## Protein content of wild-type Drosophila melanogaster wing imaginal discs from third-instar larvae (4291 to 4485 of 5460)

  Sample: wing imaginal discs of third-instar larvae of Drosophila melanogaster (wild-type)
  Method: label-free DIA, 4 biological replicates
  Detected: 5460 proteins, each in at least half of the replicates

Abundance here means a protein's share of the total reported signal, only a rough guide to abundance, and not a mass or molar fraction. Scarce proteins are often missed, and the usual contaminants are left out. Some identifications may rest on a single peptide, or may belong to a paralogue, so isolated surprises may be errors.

4291. CG11945 (Shootin-1) [Q9VCH2]	13 ppm
4292. Dmel\CG11537 (GH21943p) [Q6NLL3]	13 ppm
4293. Nepl6 (LP16634p) [Q9VME2]	13 ppm
4294. hrm (Hermes, isoform A) [Q7JWI7]	13 ppm
4295. mst (Protein misato) [O01939]	13 ppm
4296. Dmel\CG9304 (Uncharacterized protein, isoform A) [Q9W2B3]	13 ppm
4297. PIG-U (LD37974p) [Q9VLK0]	13 ppm
4298. Atat (Alpha-tubulin N-acetyltransferase 1) [Q9VSY4]	13 ppm
4299. Dmel\CG11882 (FI15955p1) [Q9VAN8]	13 ppm
4300. alpha-Est3 (Alpha-Esterase-3, isoform A) [Q8SZW5]	13 ppm
4301. Strump (WASH complex subunit homolog 5) [Q9VUY8]	13 ppm
4302. Alg14 (ALG14, UDP-N-acetylglucosaminyltransferase subunit) [Q9VXU7]	13 ppm
4303. LSm3 (U6 snRNA-associated Sm-like protein LSm3) [Q8IMX8]	13 ppm
4304. RhoGAP54D (FI17823p1) [A1ZAW3]	13 ppm
4305. Hgd (Homogentisate 1,2-dioxygenase) [Q9VKJ0]	12 ppm
4306. ssh (Protein phosphatase Slingshot) [Q6NN85]	12 ppm
4307. Dmel\CG44774 (Uncharacterized protein, isoform C) [A8JUX7]	12 ppm
4308. scramb1 (Phospholipid scramblase) [Q9VT88]	12 ppm
4309. l(2)dtl/Pym (Protein lethal(2)denticleless) [Q24371]	12 ppm
4310. Wdr37 (WD repeat-containing protein 37) [Q9VE73]	12 ppm
4311. asl (Asterless) [Q9VNE4]	12 ppm
4312. CG17141 (Mitochondrial ribosome-associated GTPase 1) [Q9VCU5]	12 ppm
4313. Pdk ([Pyruvate dehydrogenase (acetyl-transferring)] kinase, mitochondrial) [P91622]	12 ppm
4314. Pex6 (Peroxin 6, isoform D) [A1Z8D1]	12 ppm
4315. ND-15 (NADH dehydrogenase [ubiquinone] iron-sulfur protein 5) [Q7K1C0]	12 ppm
4316. PGS1 (CDP-diacylglycerol--glycerol-3-phosphate 3-phosphatidyltransferase) [Q8SYL0]	12 ppm
4317. Hyccin (GH21176p) [Q7K1C5]	12 ppm
4318. Adf1 (Transcription factor Adf-1) [P05552]	12 ppm
4319. Usp20-33 (Ubiquitin carboxyl-terminal hydrolase) [Q7JW61]	12 ppm
4320. lectin-22C (Lectin-22C) [B7YZU7]	12 ppm
4321. Hen1 (Small RNA 2'-O-methyltransferase) [Q7K175]	12 ppm
4322. brn (Beta-1,3-galactosyltransferase brn) [Q24157]	12 ppm
4323. Dmel\CG2921 (Sugar phosphate phosphatase) [Q9W298]	12 ppm
4324. CRMP (Collapsin response mediator protein) [Q8IPQ2]	12 ppm
4325. Dmel\CG10171 (Transmembrane protein 19) [Q8IQJ7]	12 ppm
4326. Dmel\CG7115 (Uncharacterized protein, isoform A) [Q9XZ28]	12 ppm
4327. Dmel\CG10973 (LD28549p) [Q95RI2]	12 ppm
4328. R5_2R:11947059..11948303 (LD33689p) [Q7K4L9]	12 ppm
4329. nxf2 (Nuclear RNA export factor 2) [Q9VV73]	12 ppm
4330. CG43427 (Uncharacterized protein CG43427) [Q0KIC3]	12 ppm
4331. Plekhm1 (Pleckstrin homology and RUN domain containing M1) [Q9W293]	12 ppm
4332. alc (Alicorn, isoform A) [A1Z7Q8]	12 ppm
4333. rictor (FI03615p) [Q9VWJ6]	12 ppm
4334. Rcd4 (Protein PPP1R35 homolog) [Q9VLM6]	12 ppm
4335. Shrm (Protein Shroom) [A1Z9P3]	12 ppm
4336. Fadd (Fas-associated death domain protein) [Q9V3B4]	12 ppm
4337. anon-15Db (FI18040p1) [Q9VX80]	12 ppm
4338. mRpL34 (Large ribosomal subunit protein bL34m) [Q0E959]	12 ppm
4339. CG3568 (ADP-ribosylarginine hydrolase CG3568) [Q9W4J9]	12 ppm
4340. puml (Pummelig, isoform A) [Q5U191]	12 ppm
4341. kibra (Protein kibra) [Q9VFG8]	12 ppm
4342. tw (Protein O-mannosyl-transferase 2) [Q9W5D4]	12 ppm
4343. Dmel\CG17230 (GH24095p) [Q7K4X4]	12 ppm
4344. CG17338 (Multidrug resistance protein 5, isoform E) [A0A0B4KGI0]	12 ppm
4345. Leash (FI02822p) [Q9VGU4]	12 ppm
4346. P5CS (Delta-1-pyrroline-5-carboxylate synthase) [Q9VNW6]	12 ppm
4347. Dmel\CG10916 (LD46221p) [Q7K1R6]	12 ppm
4348. SCaMC [Q0E8F2]	12 ppm
4349. HipHop (HP1-HOAP-interacting protein) [Q7JWP6]	12 ppm
4350. Dmel\CG31313 (GEO08217p1) [Q8SZN1]	12 ppm
4351. Cyp310a1 (Probable cytochrome P450 310a1) [Q9VJ71]	12 ppm
4352. Sgs5 (Salivary glue protein Sgs-5) [P07701]	12 ppm
4353. anon-EST:Posey214 (NADH dehydrogenase [ubiquinone] flavoprotein 3, mitochondrial) [Q9VZ01]	12 ppm
4354. SIDL (Trafficking protein particle complex subunit 10) [Q9VFB7]	12 ppm
4355. rno (PHD finger protein rhinoceros) [Q7YZH1]	12 ppm
4356. EloC (Elongin-C) [Q7JWD6]	12 ppm
4357. Dmel\CG17883 (RE60063p) [Q9W5H8]	12 ppm
4358. Grx1 (Glutaredoxin-2, mitochondrial) [Q9VVT6]	12 ppm
4359. tok (Protein tolkin) [Q9VC47]	12 ppm
4360. anon-EST:Posey64 (Uncharacterized protein, isoform B) [Q9VZJ4]	12 ppm
4361. Cdc6 (Cell division control protein) [Q9VSM9]	12 ppm
4362. Hayan (Serine protease Hayan) [A8JUP7]	12 ppm
4363. Pfdn4 (Probable prefoldin subunit 4) [Q9VRL3]	12 ppm
4364. Ada3 (Transcriptional adaptor 3, isoform C) [M9PHZ1]	12 ppm
4365. AOX1 (Aldehyde oxidase 2) [Q9VF51]	12 ppm
4366. Rbfox1 (RNA-binding Fox protein 1, isoform H) [M9NFQ7]	12 ppm
4367. Dmel\CG7785 (RE37682p) [Q9VED7]	12 ppm
4368. anne (Cation-transporting ATPase) [A8DZ26]	12 ppm
4369. Pisd (Phosphatidylserine decarboxylase proenzyme, mitochondrial) [Q9VCE0]	12 ppm
4370. cl (Thioredoxin domain-containing protein 17) [Q9VMQ9]	12 ppm
4371. Trm7-34 (tRNA (guanosine(34)-2'-O)-methyltransferase) [Q9VDD9]	12 ppm
4372. snu (Snustorr, isoform A) [Q9VAU1]	12 ppm
4373. X11L (X11L, isoform F) [X2JE74]	12 ppm
4374. kri (Krishah, isoform B) [M9PHI7]	12 ppm
4375. PIG-G (GPI ethanolamine phosphate transferase 2) [A1Z705]	12 ppm
4376. Dredd (Caspase-8) [Q8IRY7]	12 ppm
4377. Cyp6u1 (Probable cytochrome P450 6u1) [Q9V979]	12 ppm
4378. Daxx (Daxx-like protein) [Q9VMD0]	12 ppm
4379. Pura (Puratrophin-1-like, isoform A) [Q7KU89]	12 ppm
4380. Wdr24 (GATOR2 complex protein Wdr24) [Q9XZ25]	12 ppm
4381. Dmel\CG1620 (Uncharacterized protein, isoform A) [A1Z6Z7]	12 ppm
4382. hook (Protein hook) [Q24185]	12 ppm
4383. Acbp8 (LD35087p) [Q9VWD5]	12 ppm
4384. Reg-2 (Rhythmically expressed gene 2 protein) [Q94915]	12 ppm
4385. Mmp1 (Matrix metalloproteinase 1, isoform C) [Q9W122]	12 ppm
4386. ENGase (mannosyl-glycoprotein endo-beta-N-acetylglucosaminidase) [Q9VX51]	12 ppm
4387. RpL34b (60S ribosomal protein L34) [Q9VHE5]	12 ppm
4388. ValRS-m (valine--tRNA ligase) [Q9VSR7]	12 ppm
4389. Rdh1 (NADP-retinol dehydrogenase) [A1Z729]	12 ppm
4390. mbl (Protein muscleblind) [O16011]	12 ppm
4391. Dmel\CG4592 (Enoyl-CoA delta isomerase 1, mitochondrial) [Q9VL66]	12 ppm
4392. Dmel\CG8768 (GH17516p) [Q8T0N5]	12 ppm
4393. Eglp4 (Entomoglyceroporin 4, isoform F) [A0A0B4KFZ1]	12 ppm
4394. Dmel\CG15784 (IP13321p) [Q9W4C1]	12 ppm
4395. AsnS (Asparagine synthetase [glutamine-hydrolyzing]) [Q7KTW9]	12 ppm
4396. Dmel\CG30100 (AT22563p2) [A1ZAD7]	12 ppm
4397. TBC1D5 (GH10459p) [Q9VFX6]	12 ppm
4398. Tmx3 (LD24073p) [Q961B9]	12 ppm
4399. Nthl1 (Endonuclease III homolog) [Q9VIH0]	11 ppm
4400. wfs1 (Wolframin) [Q8IMZ9]	11 ppm
4401. Gmer (Probable GDP-L-fucose synthase) [Q9W1X8]	11 ppm
4402. Pmm2 (Phosphomannomutase) [Q9VTZ6]	11 ppm
4403. Dmel\CG5611 (IP11341p) [Q9VB17]	11 ppm
4404. dare (NADPH:adrenodoxin oxidoreductase, mitochondrial) [Q9V3T9]	11 ppm
4405. scf (Reticulocalbin-3) [Q9W0H8]	11 ppm
4406. Dmel\CG1764 (dimethylargininase) [Q9VYF0]	11 ppm
4407. Dmel\CG17919 (GH14494p) [Q9VI09]	11 ppm
4408. 312 (Mitochondrial assembly of ribosomal large subunit protein 1) [Q9W0F9]	11 ppm
4409. Hus1-like (Checkpoint protein Hus1-like) [Q9VN60]	11 ppm
4410. Tmhs (LP10272p) [Q9W068]	11 ppm
4411. kay (Transcription factor kayak, isoforms A/B/F) [P21525]	11 ppm
4412. Dmel\CG2680 (RE47284p) [Q9W4W5]	11 ppm
4413. yellow-d (GH10609p) [Q9W1R1]	11 ppm
4414. Dph7 (Diphthine methyltransferase) [Q9W3X3]	11 ppm
4415. CDase (Neutral ceramidase) [Q9VA70]	11 ppm
4416. Dmel\CG31268 (Uncharacterized protein, isoform A) [Q8INA5]	11 ppm
4417. Pect (ethanolamine-phosphate cytidylyltransferase) [Q9VK25]	11 ppm
4418. Sugb (Sugar baby, isoform C) [Q9VTL9]	11 ppm
4419. Dmel\CG9636 (LD29354p) [Q95T08]	11 ppm
4420. CG7218 (Protein TAPT1 homolog) [Q9VED0]	11 ppm
4421. rols (Rolling pebbles, isoform B) [Q9VTS9]	11 ppm
4422. anon-WO0118547.308 (tRNA (guanine(10)-N2)-methyltransferase homolog) [Q960G1]	11 ppm
4423. escl (Escl, isoform A) [Q9VKD5]	11 ppm
4424. Mpv17 (Mitochondrial inner membrane protein Mpv17) [Q9V492]	11 ppm
4425. CG14621 (Solute carrier family 35 member E1 homolog) [Q9VR50]	11 ppm
4426. Amacr (Alpha-methylacyl-CoA racemase, isoform A) [Q9VIK0]	11 ppm
4427. MAP1B (Methionine aminopeptidase) [Q9VKV9]	11 ppm
4428. Cerk (Ceramide kinase, isoform A) [Q9VNA6]	11 ppm
4429. Zdhhc8 (Palmitoyltransferase ZDHHC8) [Q9W345]	11 ppm
4430. Gpkow (FI23980p1) [Q9VES0]	11 ppm
4431. Nep5 (Neprilysin 5, isoform D) [Q8IMQ2]	11 ppm
4432. prc (Pericardin) [Q9VTR6]	11 ppm
4433. Dmel\CG30389 (Uncharacterized protein, isoform E) [A0A0B4KEW2]	11 ppm
4434. Dmel\CG9945 (DDB1- and CUL4-associated factor 11 homolog) [Q7JYQ4]	11 ppm
4435. ago (F-box/WD repeat-containing protein 7) [Q9VZF4]	11 ppm
4436. APC10 (Anaphase-promoting complex subunit 10) [Q9V831]	11 ppm
4437. Bmcp (Mitochondrial uncoupling protein Bmcp) [Q7K566]	11 ppm
4438. ph-p (Polyhomeotic-proximal chromatin protein) [P39769]	11 ppm
4439. CG15675 (GM01014p) [Q8T3P2]	11 ppm
4440. LKRSDH (Lysine ketoglutarate reductase/saccharopine dehydrogenase, isoform A) [Q9VLX0]	11 ppm
4441. msl-1 (Protein male-specific lethal-1) [P50535]	11 ppm
4442. GATAd (FI19405p1) [Q9VKZ0]	11 ppm
4443. ATPW (Uncharacterized protein, isoform B) [A1ZAA9]	11 ppm
4444. MCPH1 (Microcephalin, isoform D) [E1JH39]	11 ppm
4445. Dmel\CG32313 (Uncharacterized protein, isoform B) [M9PBI0]	11 ppm
4446. Mlp84B/Mlp60A (Muscle LIM protein Mlp84B) [Q24400]	11 ppm
4447. LManVI (Alpha-mannosidase) [Q9VLH9]	11 ppm
4448. Eip75B (Ecdysone-induced protein 75B, isoform B) [P13055]	11 ppm
4449. Dmac2 (Distal membrane arm assembly component 2) [Q9VPC1]	11 ppm
4450. CG3376-RA (Sphingomyelin phosphodiesterase) [D6W4U0]	11 ppm
4451. Cox11 (Cytochrome c oxidase copper chaperone COX11) [Q9VMQ6]	11 ppm
4452. BcDNA:RE33866 (ATP synthase F1 subunit epsilon) [Q0E8X8]	11 ppm
4453. CG17726 (Protein arginine methyltransferase NDUFAF7 homolog, mitochondrial) [Q9VGR2]	11 ppm
4454. ATPsynCF6 (ATP synthase-coupling factor 6, mitochondrial) [Q24407]	11 ppm
4455. PH4alphaEFB (procollagen-proline 4-dioxygenase) [Q9VA69]	11 ppm
4456. smo (Protein smoothened) [P91682]	11 ppm
4457. dx (Protein deltex) [Q23985]	11 ppm
4458. mth (G-protein coupled receptor Mth) [O97148]	11 ppm
4459. Sk2 (sphingosine kinase) [Q9VZW0]	11 ppm
4460. lok (Ovarian-specific serine/threonine-protein kinase Lok) [O61267]	11 ppm
4461. BG:DS09218.3 (GEO06505p1) [Q9VJK9]	11 ppm
4462. Pu (GTP cyclohydrolase 1) [P48596]	11 ppm
4463. SPH97 (Peptidase S1 domain-containing protein) [Q9VZI5]	11 ppm
4464. Tango5 (FI17817p1) [Q9W2S1]	11 ppm
4465. betaggt-I (Geranylgeranyl transferase type-1 subunit beta) [Q24173]	11 ppm
4466. Dmel\CG5731 (Alpha-galactosidase) [Q9VL27]	11 ppm
4467. Dmel\CG9701 (Cytosolic beta-glucosidase) [Q9VV98]	11 ppm
4468. Lamtor4 (Ragulator complex protein LAMTOR4 homolog) [Q9VZL6]	11 ppm
4469. Vps52 (Vacuolar protein sorting-associated protein 52 homolog) [Q9VMQ8]	11 ppm
4470. Dmel\CG3534 (Xylulose kinase) [Q9VEQ0]	11 ppm
4471. Dmel\CG33635 (Vesicle transport protein) [Q6II06]	11 ppm
4472. Dmel\CG3246 (FI04421p) [Q9VQR0]	11 ppm
4473. Ugalt (EG:100G10.5 protein) [O76865]	11 ppm
4474. MET30 (WD repeat domain-containing protein 83) [Q9VJL9]	11 ppm
4475. Tak1 (Mitogen-activated protein kinase kinase kinase 7) [Q9V3Q6]	11 ppm
4476. Sbf (SET domain binding factor, isoform A) [Q9VGH9]	11 ppm
4477. BthD (Selenoprotein BthD) [Q9VYB0]	11 ppm
4478. Dmel\CG31111 (IP09871p) [Q8IMU0]	11 ppm
4479. Dmel\CG12848 (IP05433p) [Q9W114]	11 ppm
4480. Tm2/Tm1 (Tropomyosin-2) [P09491]	11 ppm
4481. anon-WO0118547.367 (3-oxoacyl-[acyl-carrier-protein] synthase) [Q9VNF5]	11 ppm
4482. CG17065 (N-acetylglucosamine-6-phosphate deacetylase) [Q9VR81]	11 ppm
4483. Usp32 (Ubiquitin carboxyl-terminal hydrolase 32) [M9PD06]	11 ppm
4484. CG6482 (Peptide deformylase) [Q8INL3]	11 ppm
4485. CG13174 (GM20958p) [Q86NX3]	11 ppm